**IDH1 (Isocitrate dehydrogenase [NADP]) in Macaca mulatta**

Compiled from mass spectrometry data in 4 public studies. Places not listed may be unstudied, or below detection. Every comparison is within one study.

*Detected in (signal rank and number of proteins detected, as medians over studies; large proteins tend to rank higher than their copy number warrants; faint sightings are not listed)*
seminal plasma	no. 140 of 1600 (1 study)
thyroid gland	no. 850 of 5000 (1 study)
liver	no. 1600 of 4900 (1 study)
entorhinal cortex	no. 880 of 1300 (1 study)
hypothalamus	no. 2000 of 6100 (1 study)
spleen	no. 2400 of 6400 (1 study)
superior temporal gyrus	no. 2600 of 6000 (1 study)
uterus	no. 2500 of 4800 (1 study)

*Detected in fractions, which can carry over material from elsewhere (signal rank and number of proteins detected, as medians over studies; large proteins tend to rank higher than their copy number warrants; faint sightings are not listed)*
amniotic fluid, depleted of abundant proteins	no. 380 of 1300 (1 study)

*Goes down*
superior temporal gyrus of the brain of female rhesus macaques | elderly (23-27 years) vs juvenile (3 years) | quantified only in juvenile (n=4)